## hslO (33 kDa chaperonin), Escherichia coli

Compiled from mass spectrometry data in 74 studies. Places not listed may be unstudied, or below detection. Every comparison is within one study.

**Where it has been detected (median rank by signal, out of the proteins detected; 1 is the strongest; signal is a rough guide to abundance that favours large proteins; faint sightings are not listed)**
* cultured cells (Escherichia coli with Escherichia virus T7); rank 380 of 2700 (1 study)
* cultured cells (Escherichia coli with Escherichia phage hildybeyeler); rank 390 of 2400 (1 study)
* cultured cells (Escherichia coli with Piromyces finnis); rank 350 of 1600 (1 study)
* adhered cells; rank 310 of 1000 (1 study)
* cultured cells; rank 460 of 1600 (65 studies, middle half 320 to 600)
* biofilm; rank 540 of 2100 (2 studies, 490 to 600)
* cultured cells (Escherichia coli with Eggerthella lenta); rank 590 of 1300 (1 study)
* SNU-C5 cells (Homo sapiens with Escherichia coli); rank 5500 of 9100 (1 study)

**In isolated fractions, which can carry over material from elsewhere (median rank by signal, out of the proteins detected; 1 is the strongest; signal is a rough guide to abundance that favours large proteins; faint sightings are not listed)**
* cultured cells, 20S particles; rank 270 of 1100 (1 study)
* cultured cells, soluble fraction; rank 550 of 2100 (1 study)

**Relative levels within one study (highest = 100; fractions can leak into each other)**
* fractions of cultured cells: Tris-soluble fraction 100, Tris/SDS-soluble fraction 19, Tris/Triton X-100-soluble fraction 12

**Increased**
* dnaKJ deletion vs wild type — Escherichia coli MG1655 cells grown in LB — 7.3× (n=2)
* dnaKJ and lon deletion vs wild type — Escherichia coli MG1655 cells grown in LB — 9.1× (n=2)
* CP4-57 prophage deletion vs wild type, mid-log in LB — Escherichia coli BW25113 cultures — 1.6× (n=3)
* ssrA deletion vs wild type, mid-log in LB — Escherichia coli BW25113 cultures — 1.6× (n=3)
* CP4-57 prophage deletion vs wild type, both with pMW118 vector — Escherichia coli BW25113 cultures carrying the pMW118 vector — 1.6× (n=3)
* ssrA deletion vs wild type, both with pMW118 vector — Escherichia coli BW25113 cultures carrying the pMW118 vector — 1.6× (n=3); this study has 2 more such comparisons
* editing-deficient IleRS vs wild-type IleRS, both with clpB deletion and valine added — Escherichia coli K-12 cells — 5.2× (n=4)
* editing-deficient IleRS vs wild-type IleRS, both with clpB deletion and norvaline added — Escherichia coli K-12 cells — 3.5× (n=4)
* valine added vs no addition, editing-deficient IleRS with clpB deletion — Escherichia coli K-12 cells — 4.1× (n=4)
* norvaline added vs no addition, editing-deficient IleRS with clpB deletion — Escherichia coli K-12 cells — 3.4× (n=4); this study has 2 more such comparisons
* 90 min outgrowth vs stationary phase (0 min) — Escherichia coli K-12 cells growing in LB — 1.9× (n=2)
* early stationary phase vs exponential phase — OOPS interphase (protein-RNA adducts) from UV-cross-linked Escherichia coli K-12 DH5α cells grown in M9LB medium — 1.4× (n=3)
* nitroxoline-resistant mutant M10 vs wild type — Escherichia coli ATCC 25922 grown to early stationary phase in Mueller-Hinton broth — 1.6× (n=4)
* lon E240K suppressor vs rnpA49 parent, both at 40 C — Escherichia coli K-12 MG1655 cultures — 1.4× (n=2)
* EPEC-0 infection (2 h) vs uninfected — human SNU-C5 colorectal cancer cells — 3.6× (n=2)
* EPEC-1 infection (2 h) vs uninfected — human SNU-C5 colorectal cancer cells — 17× (n=2)
* EPEC-2 infection (2 h) vs uninfected — human SNU-C5 colorectal cancer cells — 15× (n=2)
* EPEC-1 TirAA infection (2 h) vs uninfected — human SNU-C5 colorectal cancer cells — 21× (n=2)

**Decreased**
* sdsR deletion vs wild type — Escherichia coli K-12 MG1655 cells grown in Gutnick minimal medium and nitrogen-starved for 24 h — 1.4× (n=3)
* hfq deletion vs wild type — Escherichia coli K-12 MG1655 cells grown in Gutnick minimal medium and nitrogen-starved for 24 h — 1.5× (n=3)
* K4M-derived strains (cnFDH) vs K4e parent (psFDH), during mevalonate production — formatotrophic engineered Escherichia coli strains carrying a mevalonate pathway plasmid, grown on formate and glucose — 1.7× (n=4)
* K4M* strain vs K4e parental strain, during mevalonate production — engineered formatotrophic Escherichia coli K4 strains carrying the mevalonate pathway plasmid — 1.7× (n=4)
* evolved K4Me1 vs K4e parental strain, during mevalonate production — engineered formatotrophic Escherichia coli K4 strains carrying the mevalonate pathway plasmid — 1.8× (n=4)
* evolved K4Me2 vs K4e parental strain, during mevalonate production — engineered formatotrophic Escherichia coli K4 strains carrying the mevalonate pathway plasmid — 1.7× (n=4)
* K4M* strain vs K4e parental strain — engineered formatotrophic Escherichia coli K4 strains — 1.6× (n=3); this study has 2 more such comparisons

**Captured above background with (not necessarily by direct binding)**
* Resc4 pull-down vs column without bait — soluble lysate of Escherichia coli on Ni-NTA columns — 24× (n=2)

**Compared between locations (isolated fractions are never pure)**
* Tris/Triton X-100-soluble fraction vs Tris-soluble fraction — Escherichia coli K-12 MG1655 cells grown in LB to early stationary phase — 5.6× lower (n=3)
* Tris/SDS-soluble fraction vs Tris-soluble fraction — Escherichia coli K-12 MG1655 cells grown in LB to early stationary phase — 5.2× lower (n=3)